FLNB (Filamin-B) in Homo sapiens (entries 1 to 268 of 1612)

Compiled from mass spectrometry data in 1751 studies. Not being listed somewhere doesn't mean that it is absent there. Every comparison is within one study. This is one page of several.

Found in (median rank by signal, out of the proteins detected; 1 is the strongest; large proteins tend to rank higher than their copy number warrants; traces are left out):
- cultured breast cell line — rank 1 of 6900 (1 study)
- mammary xenograft tumor (Homo sapiens with Mus musculus) — rank 2 of 8100 (1 study)
- naive pluripotent stem cells — rank 2 of 4300 (1 study)
- mammary epithelial and breast cancer cell lines — rank 2 of 4300 (1 study)
- hepatocyte-like cells — rank 2 of 3300 (1 study)
- giant cell tumor of bone cells — rank 3 of 7000 (1 study)
- urothelial cells (Homo sapiens with BK polyomavirus) — rank 4 of 7500 (1 study)
- urothelial cells — rank 4 of 7500 (1 study)
- SUIT-2.028 cells — rank 2 of 1700 (1 study)
- cervical squamous cell carcinoma cells — rank 4 of 6300 (1 study)
- HaCaT cells (Homo sapiens with Human alphaherpesvirus 1) — rank 4 of 5800 (1 study)
- A549 cells (Homo sapiens with Human adenovirus C serotype 5) — rank 4 of 5600 (1 study)
- internal thoracic artery endothelial cells — rank 3 of 3000 (1 study)
- SNU-C5 cells (Homo sapiens with Escherichia coli) — rank 6 of 9100 (1 study)
- SNU-C5 cells — rank 6 of 8000 (1 study)
- bronchial epithelial cells (Homo sapiens with Severe acute respiratory syndrome-related coronavirus) — rank 5 of 5400 (1 study)
- bronchial epithelial cells (Homo sapiens with Severe acute respiratory syndrome coronavirus 2) — rank 5 of 5400 (1 study)
- MCF7 and T47D cells — rank 6 of 7400 (1 study)
- SNU-423 cells — rank 6 of 6600 (1 study)
- GAMG cells — rank 6 of 7000 (2 studies, 6 to 7)
- luminal progenitor cells — rank 6 of 5800 (1 study)
- HCCLM3 cells — rank 6 of 5800 (1 study)
- C-28/I2 cells — rank 5 of 3800 (1 study)
- SW1990 cells — rank 7 of 7000 (1 study)
- Caco-2 cells (Homo sapiens with Severe acute respiratory syndrome coronavirus 2) — rank 6 of 5100 (4 studies, 4 to 11)
- AsPC-1 cells — rank 6 of 4000 (3 studies, 2 to 11)
- Patu-T cells — rank 5 of 2800 (1 study)
- placenta barrier model — rank 8 of 7000 (1 study)
- SiHa cells (Homo sapiens with Human papillomavirus type 16) — rank 6 of 3900 (1 study)
- LS180 cells — rank 10 of 11000 (1 study)
- A549-hACE2 cells (Homo sapiens with Severe acute respiratory syndrome coronavirus 2) — rank 8 of 6700 (1 study)
- pancreatic cancer cell lines — rank 6 of 3500 (1 study)
- HPAC cells — rank 5 of 2400 (3 studies, 4 to 5)
- bladder cancer cell lines — rank 8 of 4900 (1 study)
- renal proximal tubular epithelial cells — rank 10 of 7500 (1 study)
- hepatic progenitor cells — rank 7 of 3400 (1 study)
- low-grade serous ovarian carcinoma cell lines — rank 9 of 5500 (1 study)
- A549-hACE2 cells — rank 10 of 6700 (1 study)
- 1BR3-hTERT cells — rank 11 of 7400 (1 study)
- urothelial tumor cells — rank 8 of 3700 (1 study)
- N/TERT keratinocytes — rank 9 of 4700 (1 study)
- KM12L4a cells — rank 10 of 5600 (1 study)
- renal proximal tubular epithelial cells (Homo sapiens with BK polyomavirus) — rank 12 of 7500 (1 study)
- PC-3 cells — rank 10 of 5200 (11 studies, middle half 6 to 71)
- liver sinusoidal endothelial cells — rank 12 of 6800 (1 study)
- urothelial tumoroids — rank 9 of 3800 (1 study)
- A549 cells (Homo sapiens with Simian adenovirus Y25 with Severe acute respiratory syndrome coronavirus 2) — rank 12 of 6400 (1 study)
- A1847 cells — rank 10 of 4400 (1 study)
- SU.86.86 cells — rank 14 of 7900 (1 study)
- brain microvascular endothelial cells — rank 11 of 4900 (5 studies, 7 to 140)
- MDA-MB-231-LM2 cells — rank 12 of 5600 (1 study)
- dermal lymphatic endothelial cells — rank 11 of 4600 (1 study)
- LM2 cells — rank 14 of 7400 (1 study)
- SCC13 cells — rank 11 of 4400 (1 study)
- MCF7-TR cells — rank 6 of 1300 (1 study)
- organotypic epidermis — rank 14 of 6700 (1 study)
- BPH1 cells — rank 7 of 1600 (1 study)
- 1321N1 cells — rank 19 of 11000 (1 study)
- iPSC-derived myoblasts — rank 15 of 5700 (1 study)
- Hep3B2.1-7 cells — rank 17 of 6600 (1 study)
- astrocytes (Homo sapiens with Severe acute respiratory syndrome coronavirus 2) — rank 16 of 5600 (1 study)
- SGBS preadipocytes — rank 11 of 2600 (1 study)
- iPSC-derived astrocytes (Homo sapiens with JC polyomavirus) — rank 19 of 7600 (1 study)
- A549 cells (Homo sapiens with Severe acute respiratory syndrome coronavirus 2) — rank 14 of 4100 (4 studies, 5 to 160)
- LS1034 cells — rank 20 of 7900 (1 study)
- ABC-1 cells — rank 13 of 3300 (1 study)
- astrocytes (Homo sapiens with Human immunodeficiency virus 1 with Severe acute respiratory syndrome coronavirus 2) — rank 17 of 5600 (1 study)
- ovarian clear cell carcinoma cells — rank 18 of 6100 (1 study)
- HFFF2 cells (Homo sapiens with Human betaherpesvirus 5) — rank 19 of 6800 (1 study)
- triple-negative breast cancer cells — rank 11 of 2300 (1 study)
- SK-N-SH cells (Homo sapiens with Severe acute respiratory syndrome coronavirus 2) — rank 16 of 4600 (1 study)
- intestinal epithelial cell monolayers — rank 18 of 5500 (1 study)
- HFFF2 cells — rank 20 of 6700 (1 study)
- ACH-3P cells — rank 13 of 2600 (1 study)
- AC16 cells (Homo sapiens with Severe acute respiratory syndrome coronavirus 2) — rank 17 of 4400 (1 study)
- kidney tubular epithelial cells — rank 25 of 9200 (1 study)
- ECRF24 cells — rank 15 of 3300 (1 study)
- SCC61 cells — rank 15 of 3300 (1 study)
- osteoblasts — rank 22 of 7100 (1 study)
- NALM-6 cells — rank 24 of 8100 (1 study)
- BeWo b30 cells — rank 17 of 4000 (1 study)
- pericytes — rank 22 of 6500 (1 study)
- dermal microvascular endothelial cells — rank 22 of 6700 (2 studies, 6 to 39)
- bronchial epithelial cells — rank 17 of 3700 (3 studies, 7 to 28)
- A549 cells — rank 22 of 6200 (33 studies, middle half 8 to 79)
- HBLAK cells — rank 14 of 2400 (1 study)
- enteroids — rank 23 of 6300 (1 study)
- SW480 and SW620 cells — rank 18 of 3700 (1 study)
- A549 cells (Homo sapiens with Influenza A virus) — rank 25 of 7100 (4 studies, 13 to 290)
- Panc 10.05 cells — rank 22 of 5500 (1 study)
- HUVEC-CS cells — rank 23 of 5900 (1 study)
- N/TERT-1 keratinocytes — rank 25 of 6900 (1 study)
- mesangial cells — rank 25 of 6800 (1 study)
- Capan-2 cells — rank 15 of 2400 (3 studies, 10 to 24)
- embryoid bodies — rank 26 of 7200 (1 study)
- hepatic stellate cells — rank 25 of 6400 (1 study)
- A549 cells (Homo sapiens with Influenza B virus) — rank 23 of 5300 (1 study)
- RERF-LC-KJ cells — rank 18 of 3300 (1 study)
- kidney tubulointerstitium — rank 28 of 6800 (1 study)
- SUIT-2 cells — rank 16 of 2300 (2 studies, 16 to 17)
- NCM460 cells — rank 13 of 1300 (1 study)
- pancreatic neuroendocrine neoplasm — rank 30 of 7000 (1 study)
- trophectoderm stem cells — rank 20 of 3000 (1 study)
- meningioma — rank 12 of 1100 (3 studies, 7 to 33)
- Hs 766T cells — rank 18 of 2400 (2 studies, 17 to 19)
- VM-Cub-1 cells — rank 18 of 2400 (1 study)
- gastric cancer cell lines — rank 32 of 7500 (1 study)
- testis — rank 28 of 5700 (1 study)
- HFFF-TERT fibroblasts (Homo sapiens with Human betaherpesvirus 5) — rank 31 of 7000 (2 studies, 23 to 39)
- SKOV3-IP1 cells — rank 30 of 6300 (1 study)
- HLE-B3 cells — rank 26 of 4600 (1 study)
- pleura — rank 29 of 5500 (1 study)
- PC-3 and PC-3M cells — rank 20 of 2600 (1 study)
- astrocytes — rank 25 of 4000 (3 studies, 8 to 83)
- lentoid bodies — rank 37 of 8700 (1 study)
- HBEC3-KT cells — rank 27 of 4600 (1 study)
- HPAF-II cells — rank 21 of 2700 (3 studies, 20 to 26)
- BxPC-3 cells — rank 22 of 2800 (4 studies, 18 to 46)
- liver microtissues — rank 15 of 1300 (1 study)
- LNCaP AI cells — rank 34 of 6700 (1 study)
- osteosarcoma cells — rank 35 of 7100 (1 study)
- pericytes (Homo sapiens with Human immunodeficiency virus 1 with Severe acute respiratory syndrome coronavirus 2) — rank 34 of 6500 (1 study)
- HepAD38 cells — rank 28 of 4400 (1 study)
- MKN cells — rank 20 of 2200 (1 study)
- cytotrophoblast progenitor cells — rank 23 of 2900 (1 study)
- LM3 cells — rank 31 of 5300 (1 study)
- iPS cells — rank 25 of 3400 (5 studies, 18 to 210)
- GP2d cells — rank 34 of 6200 (1 study)
- TIG-3 cells — rank 36 of 6700 (1 study)
- tumor — rank 35 of 6200 (1 study)
- pancreatic duct-like organoids — rank 32 of 5200 (2 studies, 16 to 48)
- iPSC-derived podocytes — rank 26 of 3400 (1 study)
- pericytes (Homo sapiens with Severe acute respiratory syndrome coronavirus 2) — rank 36 of 6500 (1 study)
- MDA-MB-231 cells — rank 30 of 4300 (38 studies, middle half 16 to 90)
- pancreatic tumor epithelium — rank 26 of 3200 (1 study)
- HFE cells — rank 19 of 1700 (1 study)
- MDA-MB-468 cells — rank 35 of 5600 (5 studies, 27 to 110)
- pancreatic ductal adenocarcinoma xenograft (Homo sapiens with Mus musculus) — rank 25 of 2800 (1 study)
- meibomian gland carcinoma cells — rank 29 of 3800 (1 study)
- breast cell lines — rank 23 of 2300 (1 study)
- SW1710 cells — rank 24 of 2500 (1 study)
- NCI-H1650 cells — rank 28 of 3300 (1 study)
- CHME3 cells — rank 30 of 3800 (1 study)
- NCH82 cells — rank 25 of 2600 (1 study)
- Huh7 cells (Homo sapiens with Severe acute respiratory syndrome coronavirus 2) — rank 38 of 5900 (2 studies, 9 to 67)
- RPTEC/TERT1 cells — rank 29 of 3300 (2 studies, 25 to 33)
- midbrain organoids — rank 40 of 6300 (1 study)
- HUVEC — rank 40 of 6000 (7 studies, 5 to 130)
- synovial membrane — rank 43 of 7000 (1 study)
- HPDE cells — rank 26 of 2500 (1 study)
- JSQ-3 cells — rank 30 of 3300 (1 study)
- PL45 cells — rank 27 of 2500 (1 study)
- ARPE-19 cells — rank 44 of 6600 (2 studies, 8 to 80)
- mesenchymal stem cells — rank 38 of 4800 (4 studies, 23 to 210)
- iris — rank 29 of 2800 (1 study)
- MRC-5 cells (Homo sapiens with Simian adenovirus Y25 with Severe acute respiratory syndrome coronavirus 2) — rank 44 of 5900 (1 study)
- retinal pigment epithelium — rank 50 of 7100 (1 study)
- fibroblasts (Homo sapiens with Human betaherpesvirus 5) — rank 50 of 6900 (1 study)
- PSN1 cells — rank 57 of 8900 (1 study)
- SQ20B cells — rank 35 of 3200 (1 study)
- SUM159PT cells — rank 46 of 5600 (6 studies, 24 to 810)
- limbal epithelial stem cells — rank 40 of 4100 (1 study)
- KYSE-270 cells — rank 58 of 8300 (1 study)
- tumor pericytes — rank 48 of 5600 (1 study)
- ML-2 cells — rank 50 of 5800 (1 study)
- stem cell-derived cerebral organoids — rank 49 of 5600 (1 study)
- fibroblasts (Homo sapiens with human cytomegalovirus) — rank 54 of 6600 (1 study)
- cartilage chondrocytes — rank 37 of 3100 (1 study)
- liver spheroids — rank 41 of 3700 (2 studies, 37 to 45)
- H292 cells — rank 29 of 1700 (1 study)
- synovial fibroblasts — rank 46 of 4100 (2 studies, 17 to 74)
- NCI-H838 cells — rank 40 of 3100 (1 study)
- BT12 cells — rank 35 of 2400 (1 study)
- Huh7 cells (Homo sapiens with SARS coronavirus) — rank 59 of 6500 (1 study)
- ACHN cells — rank 43 of 3400 (1 study)
- EA.hy926 cells — rank 66 of 7900 (2 studies, 54 to 77)
- CFPAC-1 cells — rank 35 of 2200 (2 studies, 31 to 39)
- A-498 cells — rank 55 of 5300 (2 studies, 11 to 99)
- DKFZ-BT66 cells — rank 57 of 5700 (1 study)
- PNT1A cells — rank 55 of 5300 (1 study)
- induced hepatocytes — rank 58 of 5900 (1 study)
- granulosa cells — rank 48 of 4000 (4 studies, 6 to 110)
- UM-UC-3 cells — rank 49 of 4100 (2 studies, 29 to 69)
- KGN cells — rank 49 of 4100 (3 studies, 16 to 65)
- colon mucosa — rank 47 of 3700 (4 studies, 17 to 79)
- iPSC-derived retinal pigment epithelium — rank 67 of 7600 (1 study)
- fibroblasts (Homo sapiens with Murine respirovirus) — rank 66 of 7300 (1 study)
- DKFZ-BT40 cells — rank 58 of 5600 (1 study)
- prostate tumor xenograft — rank 30 of 1500 (1 study)
- WI-38 cells — rank 39 of 2500 (1 study)
- HFE145 cells — rank 38 of 2400 (1 study)
- appendix — rank 35 of 2000 (1 study)
- COR-L24 cells — rank 72 of 8500 (1 study)
- endothelial cells — rank 40 of 2700 (2 studies, 5 to 76)
- KBM-7 cells — rank 69 of 7500 (1 study)
- MIA PaCa-2 cells — rank 58 of 5100 (13 studies, middle half 25 to 220)
- U2OS cells — rank 56 of 4800 (20 studies, middle half 28 to 220)
- Tig120 fibroblasts — rank 48 of 3500 (1 study)
- pancreatic ductal adenocarcinoma cells — rank 31 of 1400 (1 study)
- pancreatic islets — rank 56 of 4700 (3 studies, 14 to 430)
- bone marrow mesenchymal stromal cells — rank 58 of 4800 (2 studies, 27 to 88)
- hTERT RPE-1 cells — rank 70 of 7100 (3 studies, 16 to 70)
- intestinal organoid monolayers (Homo sapiens with microbial community) — rank 66 of 6300 (1 study)
- cultured cancer cells — rank 76 of 8300 (1 study)
- HCA2 fibroblasts — rank 37 of 2000 (1 study)
- GSC456 glioblastoma stem cells — rank 70 of 7000 (1 study)
- D283 Med cells — rank 82 of 9600 (1 study)
- valve interstitial cells — rank 74 of 7600 (1 study)
- HK-2 cells (Homo sapiens with Severe acute respiratory syndrome coronavirus 2) — rank 56 of 4300 (1 study)
- trophoblast stem cells — rank 62 of 5200 (2 studies, 3 to 120)
- spleen — rank 49 of 3200 (1 study)
- blood outgrowth endothelial cells — rank 79 of 8300 (1 study)
- Caco-2 cells — rank 59 of 4500 (7 studies, 5 to 160)
- keratinocytes — rank 56 of 4100 (6 studies, 6 to 120)
- honeycomb cyst airway — rank 53 of 3500 (1 study)
- embryo — rank 31 of 1200 (1 study)
- craniopharyngioma — rank 54 of 3600 (1 study)
- BJ fibroblasts — rank 45 of 2500 (1 study)
- dental pulp stem cells — rank 60 of 4400 (1 study)
- MRC-5 cells — rank 54 of 3500 (3 studies, 49 to 230)
- 293T cells (Homo sapiens with Severe acute respiratory syndrome coronavirus 2) — rank 82 of 7600 (1 study)
- pancreatic tumor — rank 68 of 5100 (4 studies, 41 to 140)
- Huh7 cells (Homo sapiens with MERS coronavirus) — rank 79 of 6900 (1 study)
- OECM-1 cells — rank 78 of 6700 (1 study)
- bone marrow stromal stem cells — rank 58 of 3700 (1 study)
- KM12 cells — rank 71 of 5500 (2 studies, 11 to 130)
- UMRC-2 cells — rank 47 of 2400 (1 study)
- bone marrow mesenchymal stem cells — rank 61 of 4000 (3 studies, 29 to 500)
- HFF cells infected with parasites (Toxoplasma gondii with Homo sapiens) — rank 62 of 4000 (1 study)
- ileal surface epithelium — rank 32 of 1100 (1 study)
- H4 neuroglioma cells — rank 58 of 3500 (1 study)
- endothelial colony forming cells — rank 90 of 8300 (1 study)
- OCI-AML2 cells — rank 77 of 6100 (1 study)
- SK-N-SH cells (Homo sapiens with West Nile virus) — rank 56 of 3200 (1 study)
- U251 cells — rank 73 of 5400 (3 studies, 37 to 440)
- NT2-D1 cells — rank 69 of 4800 (1 study)
- BT-549 cells — rank 77 of 5900 (4 studies, 13 to 610)
- ileum — rank 60 of 3500 (1 study)
- ovarian carcinoma — rank 67 of 4400 (1 study)
- DU145 cells — rank 80 of 6200 (2 studies, 52 to 110)
- cholangiocytes — rank 88 of 7500 (1 study)
- BJ-5ta cells — rank 82 of 6400 (1 study)
- kidney tubules — rank 72 of 5000 (1 study)
- aortic endothelial cells — rank 80 of 6100 (2 studies, 7 to 150)
- small airway — rank 53 of 2600 (1 study)
- SCaBER cells — rank 76 of 5400 (1 study)
- metastatic pancreatic ductal adenocarcinoma tumor — rank 87 of 7000 (1 study)
- amnion — rank 48 of 2100 (1 study)
- CD34+ hematopoietic stem/progenitor cells — rank 88 of 7000 (1 study)
- WPMY-1 cells — rank 59 of 3100 (1 study)
- MCF10A cells — rank 63 of 3400 (11 studies, middle half 18 to 94)
- SK-OV-3 cells — rank 72 of 4400 (4 studies, 31 to 290)
- NCI-H292 cells — rank 49 of 2000 (1 study)
- lung endothelial cells — rank 100 of 8500 (1 study)
- 2102Ep cells — rank 62 of 3200 (1 study)
- MOLT-4 cells — rank 82 of 5600 (2 studies, 77 to 88)
- TEX cells — rank 91 of 6800 (1 study)
- RPE1 cells — rank 60 of 3000 (6 studies, 31 to 480)
- SK-N-SH cells (Homo sapiens with Japanese encephalitis virus) — rank 63 of 3200 (1 study)
- epidermal keratinocytes — rank 61 of 2900 (3 studies, 61 to 280)
- A549-ACE2 cells (Homo sapiens with Severe acute respiratory syndrome coronavirus 2) — rank 86 of 5700 (3 studies, 8 to 150)
- cardiac endothelial cells — rank 100 of 8400 (1 study)
- SK-N-SH cells — rank 66 of 3300 (1 study)
- NCI-H1568 cells — rank 98 of 7200 (1 study)
- epithelium overlying fibroblastic foci — rank 59 of 2500 (1 study)
- iPSC-derived endothelial cells — rank 97 of 6700 (1 study)
- WM-266-4 cells — rank 59 of 2500 (1 study)
- H226 cells — rank 67 of 3100 (1 study)